**Small polar metabolites and lipids in gastrocnemius muscle of sedentary adult female rats (HILIC positive mode)**

Gastrocnemius muscle was taken from 6-month-old female F344 rats that served as sedentary controls in an endurance training study. For 8 weeks they were placed daily on a stationary treadmill to match the handling of trained animals. Powdered tissue was extracted in an organic solvent mix and analysed by hydrophilic interaction chromatography with positive-mode mass spectrometry, which favours polar metabolites and lipid head groups such as choline and ethanolamine.

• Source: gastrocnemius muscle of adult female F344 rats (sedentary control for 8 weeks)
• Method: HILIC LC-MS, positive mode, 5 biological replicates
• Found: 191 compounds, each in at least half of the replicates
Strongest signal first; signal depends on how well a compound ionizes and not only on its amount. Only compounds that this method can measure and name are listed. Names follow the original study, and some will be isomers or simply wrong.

1. Leucine
2. Anserine
3. Isoleucine
4. Phosphocholine
5. Carnitine
6. Creatine
7. PC O-38:6
8. PE P-38:6
9. PC 36:2
10. Carnosine
11. CAR 2:0
12. beta-Alanine
13. PC P-38:7
14. SM with a 18:0 acyl chain
15. ADMA
16. Taurine
17. PE 40:6
18. PE P-38:7
19. PE P-40:7
20. SDMA
21. Betaine
22. PE 38:6
23. PE 38:4
24. Glutamine
25. PE 36:2
26. Pantothenic acid
27. Glycerophosphocholine
28. Nicotinamide
29. LPC 16:0
30. SM 34:1;O2
31. PC 34:3
32. PE 36:4
33. PC 30:0
34. Creatinine
35. Arginine
36. PE 34:2
37. Histamine
38. PC O-36:5
39. PE P-38:5
40. Proline
41. GABA
42. Lysine
43. Adenosine
44. LPC 18:0
45. Gamma-butyrobetaine
46. SM with a 18:1 acyl chain
47. N6,N6,N6-Trimethyllysine
48. PE P-36:5
49. Choline
50. Phenylacetylglycine
51. PE 34:0
52. PC 32:2
53. Pseudouridine
54. PC O-34:3
55. Hippuric acid
56. PE P-36:3
57. N-Carbamoyl-beta-alanine
58. PE P-34:2
59. N6-Acetyllysine
60. Glutathione
61. Deoxycytidine
62. Cer 18:1;O2/24:1
63. Proline betaine
64. Guanidoacetic acid
65. PE P-34:3
66. Histidine
67. CAR DC 3:0;Me
68. Valine
69. 5'-Methylthioadenosine
70. SM 40:1;O2
71. 3-Methylhistidine
72. CAR 4:0;OH
73. Inosine
74. Alanine
75. LPC 18:2
76. Biliverdin
77. SM 38:1;O2
78. CAR 4:0
79. Trigonelline
80. Citrulline
81. CAR 16:0
82. SM with a 22:1 acyl chain
83. PC 34:4
84. CAR 3:0
85. 3-Guanidinopropionic acid
86. SM 34:2;O2
87. LPC 20:4
88. CAR 5:0
89. Urocanic acid
90. Glycine
91. LPE 18:0
92. Glutamyl-lysine
93. Uric acid
94. Hydroxyproline
95. Sphingosine
96. 1-Methylnicotinamide
97. Tryptophan
98. LPC 18:1
99. Glutamic acid
100. 5-Methylcytidine
101. Tyrosine
102. Methionine
103. LPE 18:3
104. Cer 18:1;O2/16:0
105. Asparagine
106. CAR 18:1
107. LPE 22:6
108. Cytidine
109. N4-Acetylcytidine
110. CAR 18:2
111. CAR 14:0
112. LPC 18:3
113. LPC 22:6
114. 5-Methylcytosine
115. S-Adenosylmethionine
116. S-Methylcysteine S-oxide
117. N-Acetylornithine
118. NMMA
119. Acetylcholine
120. Threonine
121. LPE 16:0
122. CAR 3:0;DC
123. Aspartic acid
124. PS P-36:3
125. CAR 14:1
126. Hypotaurine
127. N-Acetylleucine
128. PS P-36:2
129. Linoleoyl ethanolamide
130. CAR 18:0
131. Dimethylglycine
132. Imidazolepropionic acid
133. Serotonin
134. Allantoin
135. LPE 20:0
136. 4-Guanidinobutanoic acid
137. CAR 12:0
138. LPC 16:1
139. N6-Methyllysine
140. 1-Methyladenosine
141. N1-Methyl-2-pyridone-5-carboxamide
142. LPE 18:1
143. Homoarginine
144. Kynurenic acid
145. LPE 20:4
146. Serine
147. Thiamine
148. LPC 22:5
149. Pipecolic acid
150. Sphinganine
151. Guanosine
152. Ornithine
153. LPC 22:4
154. CAR 14:2
155. LPC P-18:1
156. CAR 18:1;OH
157. CAR 10:0
158. LPC 14:0
159. CAR 5:1
160. 7-Methylguanine
161. 3-Methylhistamine
162. N1-Acetylspermidine
163. CAR 8:0
164. CAR 16:0;OH
165. N-Acetylaspartic acid
166. 21-Deoxycortisol
167. CAR 6:0
168. CAR 12:1
169. CAR 20:4
170. Putrescine
171. Xanthine
172. Retinol
173. Phytosphingosine
174. Imidazoleacetic acid
175. Pro-Gly
176. N-Methylproline
177. Arachidoyl ethanolamide | detected in 4 of 5
178. LPE 18:2
179. Ala-Ala
180. LPC 24:0
181. Methylguanidine
182. Cadaverine
183. N6,N6-Dimethyllysine
184. Methylimidazoleacetic acid
185. N-Lauroylglycine
186. Acisoga
187. CAR 7:0
188. 1-Methylhistamine
189. N-alpha-Acetylarginine
190. Methionine sulfoxide | detected in 4 of 5
191. N-Acetylhistamine | detected in 4 of 5

The histidine dipeptides anserine and carnosine, their precursor beta-alanine, creatine, carnitine, acetylcarnitine and taurine sit near the top, as expected for fast skeletal muscle. Ether-linked and plasmalogen phospholipids such as PC O-38:6 and PE P-38:6 are also prominent. Peak areas depend on how well each compound ionizes, so ranks across different compounds are only a rough guide to amount.